Protein content of raw municipal wastewater influent at the Harnaschpolder treatment plant, Netherlands [1-200 of 9021]

Raw sewage was sampled from the influent buffer tank of a large Dutch treatment plant that serves the Hague–Delft region, on several winter days. Whole samples, both solids and liquid, were lysed and digested. The peptides were identified against a database built from de novo sequencing, so the proteins come from the whole mixed community: human, gut and environmental microbes, and food residues.

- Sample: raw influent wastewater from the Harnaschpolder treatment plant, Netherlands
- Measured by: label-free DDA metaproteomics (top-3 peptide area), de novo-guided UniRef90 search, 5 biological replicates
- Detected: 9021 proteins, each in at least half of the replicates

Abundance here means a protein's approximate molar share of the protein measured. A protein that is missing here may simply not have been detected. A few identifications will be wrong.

Chymotrypsin-like elastase family member 3A (CELA3A) [P09093] from Homo sapiens: 4.6%; Chymotrypsin-C (UniRef90_UPI0002B7BDF7): 2.4%; Chymotrypsin-C (CTRC) [Q99895] from Homo sapiens: 2.4%; Ovalbumin (SERPINB14) [P01012] from Gallus gallus: 1.5%; Uromodulin (UMOD) [P07911] from Homo sapiens: 1.3%; Albumin (ALB) [P02768] from Homo sapiens: 1.2%; Phospholipase A2 (PLA2G1B) [P04054] from Homo sapiens: 1.1%; Ovomucoid (P01005) from Gallus gallus: 1%; Prunin 1 Pru du 6 (Q43607) from Prunus dulcis: 0.96%; Porin (RP29_14365) [A0A0D7K7A1] from Acidovorax temperans: 0.92%; Alpha-1-antitrypsin (SERPINA1) [P01009] from Homo sapiens: 0.79%; Immunoglobulin J chain (JCHAIN) [P01591] from Homo sapiens: 0.7%; Carboxypeptidase A1 (CPA1) [P15085] from Homo sapiens: 0.65%; Chymotrypsin-like elastase family member 2A (CELA2A) [P08217] from Homo sapiens: 0.65%; IGH@ protein (IGH@) [Q6P089] from Homo sapiens: 0.61%; Protein AMBP (AMBP) [P02760] from Homo sapiens: 0.6%; Protein S100-A9 (S100A9) [P06702] from Homo sapiens: 0.51%; Pancreatic alpha-amylase (AMY2A) [P04746] from Homo sapiens: 0.5%; Scavenger receptor cysteine-rich domain-containing protein DMBT1 (DMBT1) [Q9UGM3] from Homo sapiens: 0.49%; Pancreatic secretory granule membrane major glycoprotein GP2 (GP2) [P55259] from Homo sapiens: 0.44%; Protein S100-A8 (S100A8) [P05109] from Homo sapiens: 0.38%; UniRef90_UPI0001754203: 0.34%; CUB and zona pellucida-like domain-containing protein 1 (CUZD1) [Q86UP6] from Homo sapiens: 0.28%; Colipase (CLPS) [P04118] from Homo sapiens: 0.27%; Cadherin-related family member 2 (CDHR2) [Q9BYE9] from Homo sapiens: 0.24%; Submaxillary gland androgen-regulated protein 3B (SMR3B) [P02814] from Homo sapiens: 0.23%; Apolipoprotein D (APOD) [P05090] from Homo sapiens: 0.23%.
Uncharacterized protein (FAEPRAM212_01384) [A8SAI8] from Faecalibacterium prausnitzii: 0.22%; Lithostathine-1-alpha (REG1A) [P05451] from Homo sapiens: 0.22%; Neutral ceramidase (ASAH2) [A0A0C4DFQ8] from Homo sapiens: 0.21%; Maltodextrin-binding protein (EXW74_08415) [A0A4Q8L029] from Streptococcus parasuis: 0.2%; Isocitrate lyase (A0A520TE98): 0.2%; Neutrophil defensin 1 (DEFA1) [P59665] from Homo sapiens: 0.19%; Neutrophil defensin 3 (DEFA3) [P59666] from Homo sapiens: 0.19%; Zinc-alpha-2-glycoprotein (AZGP1) [P25311] from Homo sapiens: 0.19%; Malate dehydrogenase (mdh) [A0A2Z6EX32] from Mycoavidus cysteinexigens: 0.19%; Major outer membrane lipoprotein Lpp (lpp) [A0A6M4YC58] from Aeromonas media: 0.19%; legumin (ALMOND_2B025268) [A0A5E4FK23] from Prunus dulcis: 0.18%; Prolactin-inducible protein (PIP) [P12273] from Homo sapiens: 0.18%; porin (UniRef90_UPI0018E82182): 0.17%; Polyribonucleotide nucleotidyltransferase (pnp) [A0A916JSY7] from Candidatus Vallotiella hemipterorum: 0.17%; Cupin type-1 domain-containing protein (Ahy_B06g081590) [A0A444YLH8] from Arachis hypogaea: 0.17%; hypothetical protein (UniRef90_UPI0025E099DB): 0.16%; hypothetical protein (UniRef90_UPI0026EA43EC): 0.16%; 3-hydroxybutyryl-CoA dehydrogenase (hbd) [A0A564S9A9] from Faecalibacterium prausnitzii: 0.16%; Calcium-activated chloride channel regulator 1 (CLCA1) [A8K7I4] from Homo sapiens: 0.16%; Alpha-1-antichymotrypsin (SERPINA3) [P01011] from Homo sapiens: 0.16%; Acetyl-CoA acetyltransferase (thlA) [A0A173R2N2] from Faecalibacterium prausnitzii: 0.15%; Zymogen granule membrane protein 16 (ZG16) [O60844] from Homo sapiens: 0.15%; ABC transporter solute-binding protein (COPCOM_00673) [C0B6A1] from Coprococcus comes: 0.14%; TonB-dependent receptor (FMM05_17720) [A0A552UVS5] from Flavobacterium zepuense: 0.14%; Meprin A subunit alpha (MEP1A) [Q16819] from Homo sapiens: 0.14%; Meprin A subunit alpha (UniRef90_UPI002223EE2D): 0.14%; Large ribosomal subunit protein uL14 (rplN) [A0A6L4WSH1] from Poseidonibacter ostreae: 0.14%.
Large ribosomal subunit protein uL14 (G2HUQ6): 0.14%; Large ribosomal subunit protein uL14 (rplN) [A8ESV3] from Aliarcobacter butzleri: 0.14%; Large ribosomal subunit protein uL14 (rplN) [A0AA96ICS9] from Arcobacter sp. AZ-2023: 0.14%; Large ribosomal subunit protein uL14 (A0A4Q1AIR8): 0.14%; Arachin Ahy-3 (LOC107491754) [A0A6P4DQV5] from Arachis duranensis: 0.14%; Apovitellenin-1 (P02659) from Gallus gallus: 0.13%; Apovitellenin-1 (APOV1) [A0A8V0XGW5] from Gallus gallus: 0.13%; OmpA family protein (A0A9D9RS61): 0.13%; DUF4214 domain-containing protein (A0A1U9JQH6): 0.13%; pyruvate phosphate dikinase (UniRef90_UPI0025DB3FE1): 0.13%; Glutamate dehydrogenase (A0A7Y3E8Y4): 0.13%; Alpha-amylase 1C (AMY1C) [P0DTE8] from Homo sapiens: 0.13%; Alpha-amylase 1B (AMY1B) [P0DTE7] from Homo sapiens: 0.13%; Alpha-amylase 1A (AMY1A) [P0DUB6] from Homo sapiens: 0.13%; Orosomucoid 2 (ORM2) [A0A8C2YGQ8] from Coturnix japonica: 0.13%; Alpha-1-acid glycoprotein (ogchi) [Q8JIG5] from Gallus gallus: 0.13%; Orosomucoid 1 (ovoglycoprotein) (ORM1) [A0A8V1AH71] from Gallus gallus: 0.13%; OmpA family protein (A0A5P0XE72): 0.13%; alpha-S2-casein (UniRef90_UPI000F7D1214): 0.12%; Urease subunit beta (A0A9E0F0F2): 0.12%; OmpA family protein (A0A5C7VW33): 0.12%; Alpha-amylase 2B (AMY2B) [P19961] from Homo sapiens: 0.12%; Outer membrane protein (Porin) (SAMN02745977_00301) [A0A1H8DF25] from Brachymonas denitrificans: 0.12%; ATP synthase subunit c (A0A145WK56): 0.12%; ATP synthase subunit c (atpE) [A0A429MU96] from Acinetobacter baumannii: 0.12%; OmpA-like domain-containing protein (C3729_09295) [A0A2S7I3N8] from Cloacibacterium normanense: 0.12%; Aminopeptidase N (ANPEP) [P15144] from Homo sapiens: 0.12%.
Cupin type-1 domain-containing protein (Ahy_B06g081740) [A0A444YLX0] from Arachis hypogaea: 0.12%; porin (UniRef90_UPI002590D1A9): 0.12%; Maltose/maltodextrin-binding protein (malX) [A0A173SQ37] from Agathobacter rectalis: 0.11%; Prostaglandin-H2 D-isomerase (PTGDS) [P41222] from Homo sapiens: 0.11%; Chaperonin GroEL (groEL) [B9MDC5] from Acidovorax ebreus: 0.11%; Sec-dependent nitrous-oxide reductase (UniRef90_UPI001BCDE8F7): 0.11%; cDNA FLJ53859 highly similar to Kallikrein-1 (B7Z1F7) from Homo sapiens: 0.11%; Kallikrein-1 (KLK1) [P06870] from Homo sapiens: 0.11%; Large ribosomal subunit protein bL12 (rplL) [A0A1E5UD32] from Cloacibacterium normanense: 0.11%; 30S ribosomal protein S1 (BHF72_0059) [A0A1E5UD63] from Cloacibacterium normanense: 0.11%; Galectin-3-binding protein (LGALS3BP) [Q08380] from Homo sapiens: 0.11%; Ectonucleotide pyrophosphatase/phosphodiesterase family member 7 (ENPP7) [Q6UWV6] from Homo sapiens: 0.11%; Outer membrane fibronectin-binding protein (cadF) [A0A6M8EF14] from Arcobacter acticola: 0.1%; A0A7D5KAR9: 0.1%; major outer membrane lipoprotein (UniRef90_UPI0005A631D6): 0.1%; Acetyl-CoA acetyltransferase (A0A349PVY4): 0.1%; dihydroxy-acid dehydratase (UniRef90_UPI00033E08BA): 0.1%; Urease subunit alpha (A0A9E0AAS9): 0.097%; Pancreatic triacylglycerol lipase (PNLIP) [P16233] from Homo sapiens: 0.096%; ABC transporter substrate-binding protein (R7IEK7): 0.093%; Actin cytoplasmic 1 (K4GFR7) from Callorhinchus milii: 0.092%; Glutamate dehydrogenase (F7D25_09340) [A0A6G1VM28] from Segatella copri: 0.092%; Creatine kinase M-type (CKM) [P00565] from Gallus gallus: 0.092%; extracellular solute-binding protein (UniRef90_UPI0028A07DAA): 0.091%; Ig-like domain-containing protein (A0A8V0XLK0) from Gallus gallus: 0.091%; Phosphoinositide-3-kinase-interacting protein 1 (PIK3IP1) [Q96FE7] from Homo sapiens: 0.09%; Dipeptidyl peptidase 4 (DPP4) [P27487] from Homo sapiens: 0.089%.
Large ribosomal subunit protein uL24 (rplX) [A0A1C0B3Y0] from Aliarcobacter thereius: 0.089%; Cold shock protein signature (SAMN05216375_1502) [A0A143YYX8] from Trichococcus ilyis: 0.088%; Putative 11-S seed storage protein plant RmlC-like jelly roll fold protein (HannXRQ_Chr04g0112711) [A0A251UYX1] from Helianthus annuus: 0.087%; Acyl carrier protein (acpP) [P80918] from Comamonas testosteroni: 0.086%; Acyl carrier protein (acpP) [F3KRW9] from Hylemonella gracilis: 0.086%; Acyl carrier protein (A0A257G017): 0.086%; phosphoenolpyruvate carboxykinase (ATP) (UniRef90_UPI0027E2B558): 0.086%; ABC transporter substrate-binding protein (A0A564T1Q8): 0.085%; MBG domain-containing protein (GT712_05165) [A0A6L8XT59] from Blautia wexlerae: 0.084%; Pyruvate kinase (Sterm_1716) [D1AIJ0] from Sebaldella termitidis: 0.084%; NADH peroxidase (rbr3B) [A0A173R1H4] from Faecalibacterium prausnitzii: 0.084%; S-layer homology domain-containing protein (UniRef90_UPI000514590C): 0.083%; Nucleophosmin (A0A2R9A5F5) from Pan paniscus: 0.083%; Multiple sugar-binding protein (msmE_1) [A0A564U9A6] from Faecalibacterium prausnitzii: 0.082%; polyubiquitin-B (UniRef90_UPI001C3F7001): 0.081%; Polyubiquitin-C (UBC) [P0CG48] from Homo sapiens: 0.081%; polyubiquitin-C (UniRef90_UPI0004575DA6): 0.081%; Ubiquitin-ribosomal protein eL40 fusion protein (UBA52) [P62987] from Homo sapiens: 0.081%; Polyubiquitin-like protein (K4FTX6) from Callorhinchus milii: 0.081%; Polyubiquitin-B (UBB) [P0CG47] from Homo sapiens: 0.081%; Ubiquitin-ribosomal protein eS31 fusion protein (RPS27A) [P62979] from Homo sapiens: 0.081%; Galectin-4 (LGALS4) [P56470] from Homo sapiens: 0.08%; Cell adhesion molecule CEACAM5 (CEACAM5) [P06731] from Homo sapiens: 0.08%; Albumin (ALB) [P19121] from Gallus gallus: 0.079%; Do family serine endopeptidase (UniRef90_UPI002AA6451D): 0.079%; Troponin C, skeletal muscle (TNNC2) [P02588] from Gallus gallus: 0.078%; Troponin C skeletal muscle (TNNC2) [A0A669NZG9] from Phasianus colchicus: 0.078%.
ABC transporter solute-binding protein (R6XL95): 0.077%; Large ribosomal subunit protein bL12 (A0A9D5LNP8): 0.076%; Desulfoferrodoxin (PREVCOP_06229) [D1PG65] from Segatella copri: 0.075%; Cold shock protein CspA (cspA) [P0A9Y1] from Escherichia coli: 0.075%; Lipoprotein (C3729_00310) [A0A2S7I7I8] from Cloacibacterium normanense: 0.075%; Cytochrome c5 (SAMN02745977_01240) [A0A1H8G033] from Brachymonas denitrificans: 0.074%; c-type cytochrome (UniRef90_UPI002022482C): 0.074%; Large ribosomal subunit protein uL10 (FYJ72_09235) [A0A6I2U1G1] from Segatella copri: 0.074%; Serine/threonine protein kinase (A0A9E0JR57): 0.074%; Elongation factor Ts (tsf) [A0A6M8NLD7] from Arcobacter cloacae: 0.073%; NADP-specific glutamate dehydrogenase (UniRef100_UPI00112F5F86): 0.073%; NADP-specific glutamate dehydrogenase (UniRef100_UPI00082C97A1): 0.073%; NADP-specific glutamate dehydrogenase (UniRef100_UPI0013DE4251): 0.073%; NADP-specific glutamate dehydrogenase (UniRef100_UPI0021B560D2): 0.073%; NADP-specific glutamate dehydrogenase (UniRef100_UPI0021B50862): 0.073%; Glutamate dehydrogenase (CJ673_02165) [A0A2S9TA57] from Aliarcobacter cryaerophilus: 0.073%; Glutamate dehydrogenase (gdhA) [A0AA96L295] from Arcobacter sp. AZ-2023: 0.073%; NADP-specific glutamate dehydrogenase (UniRef100_UPI001653FA8F): 0.073%; NADP-specific glutamate dehydrogenase (UniRef100_UPI0011DFE3F0): 0.073%; NADP-specific glutamate dehydrogenase (UniRef100_UPI0021B4D9EA): 0.073%; Glutamate dehydrogenase (CJ668_03520) [A0A2S9TQH8] from Aliarcobacter cryaerophilus: 0.073%; NADP-specific glutamate dehydrogenase (UniRef100_UPI000826DCC1): 0.073%; YtxH domain-containing protein (DW026_06110) [A0A174WMB9] from Segatella copri: 0.073%; Major cold-shock protein (cspA) [Q44317] from Aeromonas salmonicida: 0.072%; Sec-dependent nitrous-oxide reductase (nosZ) [A0A930XVI2] from Flavobacterium soyangense: 0.072%; RNA-binding protein (CJ673_03525) [A0A2S9TAW9] from Aliarcobacter cryaerophilus: 0.072%; Uncharacterized protein (CGS58_03505) [A0A2A7ATL8] from Faecalibacterium prausnitzii: 0.071%.
Major fimbrial subunit polypeptide MrfA (mrxA) [A0A0B6X3U9] from Xenorhabdus bovienii: 0.071%; F0F1 ATP synthase subunit alpha (UniRef90_UPI000829AE2A): 0.071%; Cupin type-1 domain-containing protein (LOC123123158) [A0A3B6MYZ0] from Triticum aestivum: 0.07%; Actin (SPIL2461_LOCUS20643) [A0A812XEA9] from Symbiodinium pilosum: 0.07%; transferrin-binding protein-like solute binding protein (UniRef90_UPI0019181EB2): 0.07%; Electron transfer flavoprotein small subunit (etfB) [A0A173R2M7] from Faecalibacterium prausnitzii: 0.069%; Uncharacterized protein (C4N24_03125) [A0A329UE28] from Faecalibacterium prausnitzii: 0.069%; Flagellin (A7IZH6) from Roseburia intestinalis: 0.068%; Cold-shock protein (cspE) [A0A0T6RD39] from Aeromonas veronii: 0.067%; Small ribosomal subunit protein bS21 (rpsU) [Q21UF7] from Albidiferax ferrireducens: 0.067%; Small ribosomal subunit protein bS21 (A0A5C9CTR7): 0.067%; Small ribosomal subunit protein bS21 (rpsU) [A1WM72] from Verminephrobacter eiseniae: 0.067%; Flagellin (A7IZH1) from Lachnospiraceae bacterium: 0.067%; OmpA family protein (DW079_01410) [A0A3R6IN76] from Segatella copri: 0.065%; NIF system FeS cluster assembly NifU N-terminal domain-containing protein (BN741_01715) [R7H3Y4] from Leyella stercorea: 0.065%; Serpin B6 (SERPINB6) [P35237] from Homo sapiens: 0.065%; Chymotrypsinogen B2 (CTRB2) [Q6GPI1] from Homo sapiens: 0.064%; 50S ribosomal protein L7/L12 (UniRef100_UPI00047CA024): 0.063%; Large ribosomal subunit protein bL12 (rplL) [A0A1C0B7V8] from Aliarcobacter thereius: 0.063%; 50S ribosomal protein L7/L12 (UniRef100_UPI000827CEE8): 0.063%; acyl carrier protein (UniRef100_UPI000969308E): 0.063%; Acyl carrier protein (acpP) [A0A069CYU0] from Bacteroides graminisolvens: 0.063%; acyl carrier protein (UniRef100_UPI0013D6F4A2): 0.063%; acyl carrier protein (UniRef100_UPI0024B0C5A6): 0.063%; Acyl carrier protein (KHY35_01485) [A0A943DTF6] from Bacteroides thetaiotaomicron: 0.063%; Large ribosomal subunit protein bL12 (A0A1Q8DVP0): 0.063%; Elongation factor G (fusA) [A0A6M8EM23] from Arcobacter acticola: 0.063%.
Fructose-bisphosphate aldolase (fbaA) [A0A1E5UCL0] from Cloacibacterium normanense: 0.063%; Lysozyme C (LYZ) [P61626] from Homo sapiens: 0.063%; Porin (J1777_09795) [A0A939KC12] from Comamonas denitrificans: 0.062%; 30S ribosomal protein S3 (UniRef100_UPI00047CFC39): 0.062%; Small ribosomal subunit protein uS3 (rpsC) [A0A5J6RJ96] from Aliarcobacter cibarius: 0.062%; 30S ribosomal protein S3 (UniRef100_UPI0018DFEACE): 0.062%; SusC/RagA family TonB-linked outer membrane protein (C3729_08545) [A0A2S7I4H9] from Cloacibacterium normanense: 0.062%; Porin (DAI18_16470) [A0A2S0PDM0] from Microvirgula aerodenitrificans: 0.061%; Phaseolin, alpha-type (P07219) from Phaseolus vulgaris: 0.06%; Prunin (B5LXD2) from Prunus dulcis: 0.06%; acetyl-CoA hydrolase/transferase family protein (UniRef90_UPI000A43EB78): 0.06%.

The most abundant entries are human pancreatic digestive enzymes that leave the body in faeces (chymotrypsin-like elastase 3A, chymotrypsin C, phospholipase A2, carboxypeptidase A1, pancreatic amylase, colipase). Alongside them are the urinary protein uromodulin, secretory-immunity and neutrophil proteins (J chain, S100-A8/A9, defensins), and dietary egg and nut proteins such as ovalbumin, ovomucoid and almond prunin. Skin keratins rank high and may partly come from sample handling, and many microbial proteins are assigned only at genus or family level because they were matched against a clustered reference database.